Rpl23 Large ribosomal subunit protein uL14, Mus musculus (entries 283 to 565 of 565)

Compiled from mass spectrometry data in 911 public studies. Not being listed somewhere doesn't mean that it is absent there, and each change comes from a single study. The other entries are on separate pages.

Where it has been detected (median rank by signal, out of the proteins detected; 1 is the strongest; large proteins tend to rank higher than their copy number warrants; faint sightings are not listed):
- hepatocellular carcinoma tumor: #500 of 1100 (1 study)
- kidney (Mus musculus with Mouse kidney parvovirus): #700 of 2100 (1 study)
- heart: #910 of 3400 (35 studies, middle half 620 to 1100)
- trachea: #560 of 1300 (1 study)
- cortical cultures (Mus musculus with Human alphaherpesvirus 1): #1000 of 4100 (1 study)
- mixed forebrain culture: #910 of 3300 (1 study)
- cornea (Mus musculus with Homo sapiens): #460 of 830 (1 study)
- skeletal muscle fibers: #650 of 1700 (2 studies, 200 to 1100)
- NSC-34 cells: #1300 of 6300 (1 study)
- hypothalamus: #1000 of 3900 (9 studies, middle half 790 to 1500)
- adult worm (Schistosoma mansoni with Mus musculus): #570 of 1300 (1 study)
- 1-cell embryo: #720 of 2000 (2 studies, 660 to 770)
- liver sinusoidal endothelial cells: #1300 of 6500 (1 study)
- aortic arch: #710 of 1900 (2 studies, 540 to 880)
- cardiomyocytes: #690 of 1800 (3 studies, 670 to 1100)
- frontal cortex: #1200 of 5400 (2 studies, 1100 to 1400)
- cerebral cortex: #1100 of 4400 (16 studies, middle half 820 to 1600)
- motor cortex: #760 of 2100 (1 study)
- 2-cell embryo: #800 of 2200 (1 study)
- forebrain: #1200 of 4700 (2 studies)
- thalamus: #1200 of 5200 (2 studies, 780 to 1600)
- medial prefrontal cortex: #830 of 2400 (1 study)
- intestinal villus: #550 of 1000 (1 study)
- gonadal adipose tissue: #1400 of 6400 (1 study)
- cochlea: #630 of 1300 (1 study)
- sperm: #1100 of 4200 (3 studies, 1100 to 1400)
- cortical astrocytes: #1100 of 3900 (2 studies, 430 to 1800)
- hippocampus: #1200 of 4200 (39 studies, middle half 820 to 1500)
- muscle: #1100 of 3500 (2 studies, 970 to 1100)
- brain: #1200 of 4400 (46 studies, middle half 790 to 1600)
- striatum: #1300 of 5200 (8 studies, middle half 1100 to 2000)
- peripheral nerve: #1000 of 2900 (1 study)
- spinal cord stem cell cultures: #1300 of 4900 (1 study)
- heart left ventricle: #1000 of 2900 (7 studies, 380 to 1300)
- KPK cells: #1100 of 3700 (1 study)
- medial forebrain bundle: #730 of 1500 (1 study)
- liver endothelial cells: #1200 of 4100 (1 study)
- renal proximal tubule cells: #880 of 2000 (1 study)
- ventral mesencephalon: #760 of 1500 (1 study)
- nucleus pulposus: #1300 of 4300 (1 study)
- colon crypt stem cells: #800 of 1600 (1 study)
- superior mesenteric artery: #990 of 2400 (1 study)
- late 1-cell embryo: #1500 of 5200 (2 studies, 980 to 1900)
- cultured hippocampal neurons: #1400 of 4400 (1 study)
- cone photoreceptors: #720 of 1100 (1 study)
- ventral tegmental area: #1200 of 3200 (1 study)
- alveolar type 2 cells: #1300 of 3700 (1 study)
- spleen T cells: #1300 of 3300 (1 study)
- late 2-cell embryo: #1600 of 5200 (2 studies, 1100 to 2100)
- MH22a cells: #1800 of 6300 (1 study)
- lung neutrophils: #1400 of 4000 (2 studies, 950 to 1900)
- germinal vesicle oocytes: #1400 of 3800 (2 studies, 700 to 2100)
- synovial fluid: #1000 of 2000 (1 study)
- tibialis anterior muscle: #1100 of 2000 (3 studies, 280 to 1300)
- triceps brachii muscle: #1100 of 2000 (1 study)
- flexor digitorum brevis muscle: #980 of 1700 (1 study)
- nucleus accumbens: #1000 of 1900 (3 studies, 740 to 1300)
- cortical GFP-negative cells: #1500 of 3900 (2 studies, 940 to 2100)
- olfactory bulb: #1500 of 3600 (3 studies, 570 to 1700)
- heart infarct border zone: #1300 of 2900 (1 study)
- 4-cell embryo: #1500 of 3600 (2 studies, 860 to 2100)
- cortico-hippocampal neurons: #1600 of 3800 (1 study)
- colon absorptive progenitor cells: #1100 of 1600 (1 study)
- cerebrospinal fluid: #1500 of 2800 (1 study)
- cerebral microvessels: #1500 of 2300 (1 study)
- urine: #1400 of 2000 (1 study)

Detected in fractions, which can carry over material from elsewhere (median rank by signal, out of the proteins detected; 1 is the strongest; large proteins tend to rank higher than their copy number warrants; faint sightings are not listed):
- frontal cortex, synaptosomes: #37 of 3000 (1 study)
- C2C12 cells, cytoplasm: #71 of 6900 (1 study)
- embryonic stem cells, mitotic chromosomes: #61 of 3100 (1 study)
- mesothelial cells, cytosol: #76 of 4200 (1 study)
- small intestinal epithelial cells, cytosol: #89 of 4900 (1 study)
- Engelbreth-Holm-Swarm sarcoma, extracellular matrix: #53 of 1600 (1 study)
- pluripotent stem cells, chromatin: #110 of 5600 (1 study)
- stem cells, chromatin: #97 of 4300 (1 study)
- neocortex, 80S ribosomes: #75 of 2200 (1 study)
- embryonic stem cells, acid-extracted histones: #55 of 1200 (1 study)
- neocortex, polysomes: #71 of 2000 (1 study)
- bone marrow-derived dendritic cells, phagosomes: #77 of 2300 (1 study)
- cortical neuron soma, soma: #120 of 5800 (1 study)
- B16-F10 cells, protein aggregates: #62 of 1400 (1 study)
- cortical neurons, membranes: #84 of 1900 (1 study)
- induced regulatory T cells, cell surface: #93 of 2400 (1 study)
- mesothelial cells, membranes: #170 of 6000 (1 study)
- C2C12 cells, nucleus: #180 of 5800 (1 study)
- forebrain, ribosome-enriched fraction: #50 of 400 (1 study)
- embryonic stem cells, ribosome-associated proteins: #68 of 730 (1 study)
- brain, pericentric heterochromatin: #140 of 2800 (1 study)
- pancreas, extracellular matrix-enriched fraction: #92 of 1200 (1 study)
- liver, pericentric heterochromatin: #130 of 2100 (1 study)
- embryonic stem cells, cytosol: #160 of 3300 (1 study)
- hepatic stellate cells, cytosol: #150 of 3100 (1 study)
- embryonic tissues, ribosomes: #71 of 570 (1 study)
- embryonic stem cells, nucleus: #190 of 4200 (3 studies, 190 to 480)
- small intestinal epithelial cells, membranes: #260 of 6400 (1 study)
- testis, 80S ribosomes: #120 of 1400 (1 study)
- GT1-7 cells, light organelle pellet: #200 of 3500 (1 study)
- embryonic stem cells, ribosome pellet: #92 of 730 (1 study)
- Matrigel, extracellular matrix: #74 of 460 (1 study)
- Neuro-2a cells, insoluble fraction: #100 of 800 (1 study)
- MC3T3-E1 cells, matrix vesicles: #150 of 1600 (1 study)
- pancreas, soluble fraction: #230 of 4000 (1 study)
- Neuro-2a cells, soluble fraction: #140 of 1300 (1 study)
- liver, extracellular matrix: #210 of 2800 (1 study)
- brain endothelial cells, extracellular vesicles: #280 of 4900 (1 study)
- liver, membranes: #240 of 3500 (1 study)
- thymus, ribosomes: #66 of 230 (1 study)
- GT1-7 cells, mitochondria: #260 of 3400 (1 study)
- J774 macrophages, light membranes: #250 of 3100 (1 study)
- pachytene/diplotene/diakinesis spermatocytes, chromatin: #210 of 2000 (1 study)
- RAW264.7 cells, phagosomes: #250 of 2800 (1 study)
- brain, nucleus: #260 of 3100 (1 study)
- cytotoxic T cells, culture medium: #150 of 1000 (1 study)
- liver, nucleus: #260 of 2800 (1 study)
- cerebral cortex, cytosol: #450 of 8200 (1 study)
- inferior colliculus, synaptosome-enriched P2 fraction: #350 of 4700 (1 study)
- hepatic stellate cells, membranes: #320 of 3900 (1 study)
- brain, ribosomes: #97 of 340 (1 study)
- leptotene/zygotene spermatocytes, chromatin: #220 of 1700 (1 study)
- bone marrow-derived macrophages, phagosomes: #250 of 2100 (1 study)
- liver, nuclear extract: #450 of 6500 (1 study)
- cancer-associated fibroblasts, culture medium: #330 of 3400 (1 study)
- embryonic fibroblasts, membranes: #340 of 3700 (1 study)
- brown adipocytes, mitochondria: #320 of 3200 (1 study)
- macrophages, ribosomes: #220 of 1400 (1 study)
- splenic dendritic cells, plasma membrane: #210 of 1400 (1 study)
- heart, decellularized extracellular matrix: #300 of 2600 (1 study)
- bone marrow neutrophils, neutrophil extracellular traps: #400 of 4600 (1 study)
- liver, cytoplasm: #480 of 6600 (1 study)
- pancreatic ductal adenocarcinoma cells, integrin adhesion complexes: #120 of 420 (1 study)
- epiblast stem cells, chromatin: #380 of 4000 (1 study)
- RAW264.7 cells, extracellular vesicles: #190 of 930 (1 study)
- hippocampus, cytosol: #540 of 7800 (1 study)
- retina photoreceptor segments, photoreceptor segments: #390 of 3000 (1 study)
- tail tendon, soluble fraction: #360 of 2600 (1 study)
- gonadal white adipocytes, culture medium: #640 of 6900 (1 study)
- embryonic stem cells, chromatin: #450 of 3400 (6 studies, 190 to 700)
- E0771 LM2 cells, plasma membrane: #450 of 3300 (1 study)
- brain, extracellular vesicles: #240 of 870 (1 study)
- skeletal muscle, insoluble fraction: #340 of 1800 (1 study)
- hippocampus, soluble fraction: #310 of 1500 (1 study)
- bone marrow, cytoplasm: #710 of 7300 (1 study)
- embryonic fibroblasts, chromatin gradient fraction 2: #370 of 1900 (1 study)
- 4T1 cells, extracellular vesicles: #280 of 1100 (1 study)
- embryonic fibroblasts, chromatin gradient fraction 3: #270 of 990 (1 study)
- retina, membranes: #440 of 2600 (2 studies, 200 to 680)
- embryonic fibroblasts, chromatin gradient fraction 4: #380 of 1900 (1 study)
- spleen, integral membranes: #410 of 2200 (1 study)
- embryonic stem cells, nuclear extract: #520 of 3200 (2 studies, 510 to 540)
- early differentiated embryonic stem cells, chromatin: #600 of 4200 (1 study)
- splenic dendritic cells, intracellular compartment: #360 of 1500 (1 study)
- iKras PDAC cells, OOPS organic phase: #490 of 2600 (1 study)
- bone marrow neutrophils, neutrophil extracellular traps (Mus musculus with SFTS virus): #620 of 4200 (1 study)
- retina outer nuclear layer, outer nuclear layer: #540 of 3200 (1 study)
- liver, mitochondria: #460 of 2200 (5 studies, 270 to 610)
- embryonic fibroblasts, cytoplasm: #440 of 2000 (1 study)
- dermal microvascular endothelial cells, extracellular vesicles: #580 of 3300 (1 study)
- tail tendon, high salt/SDS extract: #340 of 1100 (1 study)
- T-cell blasts, exosomes: #570 of 3100 (1 study)
- bone marrow, membranes: #940 of 8500 (1 study)
- liver, post-nuclear supernatant: #650 of 3800 (1 study)
- iKras PDAC cells, RNA-bound proteins (OOPS interface): #500 of 2200 (1 study)
- skeletal muscle, soluble fraction: #590 of 3100 (1 study)
- dental epithelium, nucleus: #480 of 2000 (1 study)
- cytotoxic T cells, extracellular vesicles: #440 of 1500 (1 study)
- kidney, nuclear extract: #970 of 7200 (1 study)
- lung, nuclear extract: #1000 of 7400 (1 study)
- MC38 cells, culture medium: #510 of 1800 (1 study)
- cerebral cortex, synaptosomes: #980 of 6400 (2 studies, 970 to 1000)
- primary myoblasts, cytoplasm: #790 of 3800 (1 study)
- striatum, synaptic membranes: #710 of 3000 (1 study)
- prefrontal cortex, synaptic membranes: #720 of 3100 (1 study)
- spinal cord, insoluble fraction: #810 of 3800 (1 study)
- MH-S cells, extracellular vesicles: #880 of 4300 (1 study)
- hippocampus, synaptosomes: #980 of 4900 (4 studies, 630 to 1100)
- brown adipose tissue, mitochondria: #940 of 4300 (1 study)
- heart left ventricle, soluble fraction: #920 of 3800 (1 study)
- hippocampus, synaptic membranes: #810 of 2900 (1 study)
- heart, membranes: #790 of 2700 (1 study)
- cerebellum, synaptic membranes: #880 of 3000 (1 study)
- striatum, synaptosomes: #1500 of 7800 (1 study)
- T-cell blasts, T-cell immunological synaptosomes: #960 of 3300 (1 study)
- brain microvessels, microvascular fragments: #2000 of 9100 (1 study)

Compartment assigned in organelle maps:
- ribosome: kidney, liver, tibialis anterior muscle

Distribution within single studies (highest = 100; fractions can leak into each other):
- intestinal crypt (Paneth cell-enriched) 100, intestinal villus 41, intestinal smooth muscle 20
- thymus 100, spleen 68, kidney 21, lung 17
- blastocyst 100, morula 57, 8-cell embryo 35, MII oocytes 25, down to late 2-cell embryo 17
- skeletal muscle 100, muscle-tendon junction 50, tendon 33
- liver 100, kidney 53, brain 33
- spleen 100, bone marrow 100, stomach 61, heart 55, down to lung 12
- dorsal root ganglion 100, paw skin 71, dorsal spinal cord 25, sciatic nerve 23
- fractions of neural stem cells: cytosol 100, whole 63, nucleus 28
- fractions of 4T1 cells: large extracellular vesicles 100, 2800 g pellet 97, small extracellular vesicles 66, blebbisomes 53, down to motile vesicles 6

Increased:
- mouse oocytes and preimplantation embryos; 8-cell embryo vs 4-cell embryo: 2-fold (n=3)
- aorta arch of adult male Ldlr-/- mice; high-fat diet vs normal chow diet: 1.7-fold (n=5)
- aorta segments of adult male Apoe-/- mice; angiotensin II infusion vs saline: 2.1-fold (n=48)
- aorta segments of adult male Ldlr-/- mice; angiotensin II infusion vs saline: 2.9-fold (n=48)
- primary B cells from mouse lymph nodes, activated in culture; LPS + IL-4 stimulation vs naive: 1.8-fold (n=3)
- primary B cells from mouse lymph nodes; activated vs naive: 1.7-fold (n=3)
- CD19+ B cells sorted from lymph nodes of adult C57BL/6 mice; LPS and IL-4 (24 h) vs naive: 2.1-fold (n=3)
- B cells purified from lymph nodes of adult C57BL/6 mice; anti-CD40 + IL-4 (40 h) vs naive: 2-fold (n=3)
- B cells purified from lymph nodes of adult C57BL/6 mice; anti-IgM (40 h) vs naive: 2.3-fold (n=3)
- B cells purified from lymph nodes of adult C57BL/6 mice; anti-IgM + anti-CD40 (40 h) vs naive: 2.4-fold (n=3)
- B cells purified from lymph nodes of adult C57BL/6 mice; anti-IgM + anti-CD40 + IL-4 (40 h) vs naive: 2.6-fold (n=3)
- B cells purified from lymph nodes of adult C57BL/6 mice; anti-IgM + IL-4 (40 h) vs naive: 2.4-fold (n=3)
- blastocysts from C57BL/6J female x PWK/PhJ male mice, cultured in vitro from 8-cell embryos vs full-grown oocytes of C57BL/6J female mice; blastocyst vs full-grown oocyte: 5.4-fold (n=2)
- CD8+ T cells from wild-type mice; CD3/CD28 stimulation for 48 h vs not stimulated, Foxk1 knockout: 1.5-fold (n=4)
- cerebellar synaptosomes of postnatal day 14 mice; Cstb knockout vs wild type: 2.4-fold (n=5)
- cochleae of male BALB/c mice vs cochleae of adult male BALB/c mice; neonatal vs normal-hearing adult: 2-fold (n=3)
- decellularized extracellular matrix of colon from mice; DSS colitis day 80 vs healthy: 1.8-fold (n=5)
- isolated colonic epithelial cells of mice; Citrobacter rodentium infection (14 days) vs uninfected, in epithelial Dhps-deleted mice: 1.5-fold (n=3)
- ribosome-associated proteins enriched by RAPIDASH from mouse E14 embryonic stem cells vs ribosome-containing sucrose cushion pellet from mouse E14 embryonic stem cells; RAPIDASH eluate vs sucrose cushion pellet: 1.4-fold (n=3)
- epididymal visceral white adipose tissue of mice; 8 weeks high-fat diet vs 8 weeks regular chow: quantified only in HFD 8 wk (n=5)
- medium conditioned for 24 h by gonadal white adipose tissue adipocytes from high-fat-diet-fed mice; medium from Atg7 knockout adipocytes vs medium from wild type adipocytes, both on high-fat diet: 1.9-fold (n=4)
- heart tissue of mice; heterozygous Chchd10 mutant knock-in vs wild type: 1.6-fold (n=4)
- immortalized bone-marrow-derived macrophages from mice; Pam3CSK4 (100 ng/mL, 6 h) vs untreated: 1.8-fold (n=3)
- immortalized bone-marrow-derived macrophages from mice; Pam3CSK4 priming then transfected Kdo2-lipid A vs untreated: 1.6-fold (n=3)
- immortalized mouse macrophages with CRISPR MARCKS knockout; LPS (6 h) vs untreated, in MARCKS knockout cells: 1.6-fold (n=3)
- mitochondria isolated from liver of adult C3H/HeJ mice; DEN-induced tumor vs saline-treated liver: 1.9-fold (n=8)
- mitochondria isolated from liver of adult C3H/HeJ mice; DEN-induced tumor vs nontumor tissue of DEN-treated mice: 1.8-fold (n=9)
- liver of LAP-tTA/tetO-MYC mice; MYC-driven hepatocellular carcinoma (MYC on) vs normal liver (MYC off): 2.1-fold (n=9)
- cultured primary mouse mast cells; IgE and IL-33 vs untreated: 2-fold (n=4)
- cultured primary mouse mast cells; IL-4 and IL-33 vs untreated: 1.7-fold (n=4)
- cultured primary mouse mast cells; IgE, IL-4 and IL-33 vs untreated: 1.9-fold (n=4)
- oocyte-like cells (mini-oocytes) induced in culture from mouse embryonic stem cells vs fully grown oocytes collected from ovaries of mice; 4F mini-oocytes (day 21) vs in vivo fully grown oocytes: 3.5-fold (n=3)
- oocyte-like cells (mini-oocytes) induced in culture from mouse embryonic stem cells vs fully grown oocytes collected from ovaries of mice; 8F mini-oocytes (day 21) vs in vivo fully grown oocytes: 1.8-fold (n=3)
- mouse oocytes and pre-implantation embryos, zona pellucida removed; morula vs 8-cell embryo: quantified only in Morula (n=2)
- mouse oocytes and preimplantation embryos; morula vs 8-cell embryo: 1.5-fold (n=3)
- naive CD4+ T cells purified from spleens of mice; 24 h activation with anti-CD3/CD28 vs resting, young mice: 1.8-fold (n=3)
- primary hepatocytes isolated from liver of adult male C57BL/6NTac mice and 2D-cultured vs liver of adult male C57BL/6NTac mice; 24 h 2D culture of primary hepatocytes vs whole liver: 1.9-fold (n=8)
- serum-free conditioned medium of mouse RAW264.7 macrophage cells; DMXAA (4 h) vs DMSO: 2.6-fold (n=3)
- laser-microdissected type I fibers of soleus and tibialis anterior muscle from mice; homozygous R349P desmin knock-in vs wild type, type I fibers: quantified only in HOM type I (n=3)
- sperm from the cauda epididymis of 8-week-old male mice; Tmem232 knockout vs wild type: 2.1-fold (n=3)
- flow-sorted splenic CD4+ T cells from Plasmodium chabaudi-infected mice at day 6 of infection; activated (CD11a-positive) vs control (CD11a-negative) CD4+ T cells, in P2rx7 knockout mice: 1.7-fold (n=3)
- tears of adult female mice; corneal abrasion (18 h) vs basal, in Pax6+/+ mice: 1.6-fold (n=5)

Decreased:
- splenic follicular B cells from mice, sorted and activated in culture with anti-IgM and IL-4 for 24 h; Myc knockout vs control: 1.6-fold (n=3)
- single pre-implantation mouse embryos; mTOR inhibitor (5 days) vs normal E4.5: 1.8-fold (n=4)
- conditioned medium (secretome) of cultured wild-type mouse bone marrow-derived macrophages; M1 polarisation vs M0, wild-type macrophages: 2.6-fold (n=4)
- brain of C57BL/6J mice; 4 weeks vs 1 week of age: 1.8-fold (n=9)
- cultured mouse cells with mutant ZNG1 vs cultured mouse cells with wild-type ZNG1; ZNG1 mutant vs wild type, both with Beng50: 1.9-fold (n=4)
- chromatin purified by SPACE from 46C mouse embryonic stem cells; 2i + LIF medium vs serum + LIF medium: 1.5-fold (n=2)
- neutrophils differentiated from mouse Hoxb8 cells for 4 days vs mouse Hoxb8 cell-derived progenitors, before differentiation; day 4 neutrophils vs day 0 progenitors, control cells: 2.6-fold (n=3)
- whole lenses of postnatal day 30 C57BL/6J mice vs whole lenses of postnatal day 1 C57BL/6J mice; postnatal day 30 vs postnatal day 1, wild type: 1.4-fold (n=3)
- matrix vesicles isolated from extracellular matrix of MC3T3-E1 mouse osteoblast cultures; day 21 vs day 7 of osteogenic differentiation: 4.2-fold (n=3)
- allograft tumors of mouse melanoma cells grown in C57BL/6 mice; Ndufs4 knockout vs non-targeting control: 1.4-fold (n=4)
- neocortex lysate of CD-1 mice; E15.5 vs E14: 1.8-fold (n=3)
- sorted blood reticulocytes of mice; Maea conditional knockout vs wild type: 1.3-fold (n=3)

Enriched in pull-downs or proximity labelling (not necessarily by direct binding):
- brain tissue of wild-type and R6/2 Huntington's disease model mice, co-immunoprecipitation; anti-RBM5 rabbit antibody pull-down vs no-antibody control, wild type: 3.2-fold (n=4)
- pull-downs with recombinant human FLNc domains from lysates of differentiated mouse C2 myotubes; FLNc d18-21 pull-down vs FLNc d1-3 pull-down: 4.5-fold (n=5)
- affinity pull-downs from cultured mouse cells; FUS pull-down vs control pull-down: 3.6-fold (n=4)
- affinity pull-downs from cultured mouse cells; TBK1 pull-down vs GFP alone: 2.7-fold (n=8)
- affinity pull-downs from cultured mouse cells; TUBA4A pull-down vs GFP alone: 22-fold (n=8)
- streptavidin pull-downs of BirA*-fusion proximity labeling in mouse embryonic fibroblasts (MEFs); BirA*-Roquin-1 pull-down vs BirA* alone: 4.9-fold (n=4)
- nuclear extracts of mouse embryonic stem cells incubated with beads; Klf2 pull-down vs control pull-down: 2.2-fold (n=2, technical repeats)
- co-immunoprecipitations from wild-type mouse embryonic stem cells; EED pull-down vs control IgG: 2.2-fold (n=3)
- EU-RNA click-chemistry pull-downs from mouse embryonic stem cells; EU-labelled vs no-EU control, 2 h of NANOG degradation: quantified only in EU 2 h (n=3)
- anti-FLAG pull-downs from mouse embryonic stem cells; GTF3C1 pull-down vs control pull-down: quantified only in GTF3C1 bait (n=3)
- anti-KLF5 and control IgG immunoprecipitations from mouse E14 embryonic stem cells; KLF5 antibody pull-down vs IgG control: 7.4-fold (n=3)
- TRAP eluates from hearts of RiboTag mice; HA ribosome pull-down vs control without HA, sham surgery: 6.8-fold (n=4)
- TRAP eluates from hearts of RiboTag mice; HA ribosome pull-down vs control without HA, after transverse aortic constriction: 9.7-fold (n=4)
- ChIP pull-downs of crosslinked chromatin from mouse liver; TRF2 ChIP vs IgG ChIP: 6.4-fold (n=4)
- GST pull-downs from nuclear extracts of livers of adult male C57BL/6N mice; GST-Zfp697 pull-down vs GST alone: 8.9-fold (n=3)
- anti-KLF5 and control IgG immunoprecipitations from mouse trophoblast stem cells; KLF5 antibody pull-down vs IgG control: 3.2-fold (n=3)

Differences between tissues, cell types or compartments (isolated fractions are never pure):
- extracellular vesicles from mouse 4T1 breast cancer cells; MoVes vs small EVs: 7.8-fold lower (n=3)
- extracellular vesicles from mouse 4T1 breast cancer cells; MoVes vs large EVs: 15-fold lower (n=3)
- Mus musculus; brain capillary fraction vs whole brain lysate: 1.7-fold higher (n=4)
- Mus musculus; GFP-positive interneurons vs GFP-negative cells, both from sham mice: 1.5-fold higher (n=6)
- Mus musculus; dorsal spinal cord vs dorsal root ganglia: 4-fold lower (n=6)
- laser-capture microdissected regions of mouse small intestine; crypt region (Paneth cell-enriched) vs villi: 2.1-fold higher (n=3)
- laser-capture microdissected regions of mouse small intestine; crypt region (Paneth cell-enriched) vs smooth muscle: 5-fold higher (n=3)
- Mus musculus; kidney vs brain: 1.6-fold higher (n=2)
- Mus musculus nuclear extract; kidney vs liver, ZT4: 2.3-fold lower (n=3)
- Mus musculus nuclear extract; kidney vs liver, ZT7: 4.1-fold lower (n=3)
- Mus musculus; liver vs kidney: 1.6-fold higher (n=4)
- Mus musculus; liver vs brain: 3-fold higher (n=2)
- Mus musculus membranes; lung vs liver: 3.4-fold lower (n=3)
- Mus musculus nuclear extract; lung vs liver, ZT7: 5.3-fold lower (n=3)
- mouse neural stem cells; nucleus vs whole cell input: 2.3-fold lower (n=4)
- mouse neural stem cells; nucleus vs cytosol: 3.7-fold lower (n=4)
- Mus musculus; sorted mast cells vs total peritoneal exudate cells: 2.4-fold lower (n=6)
- Mus musculus; outer nuclear layer vs photoreceptor segments, in control mice: 1.6-fold lower (n=6)
- Mus musculus T-cell blasts; TIS vs parental cell lysate: 4.4-fold lower (n=3)
- Mus musculus T-cell blasts; exosomes vs parental cell lysate: 2.2-fold lower (n=3)
- soleus muscle of mice, dissected into parts; tendon vs central muscle: 2.9-fold lower (n=4)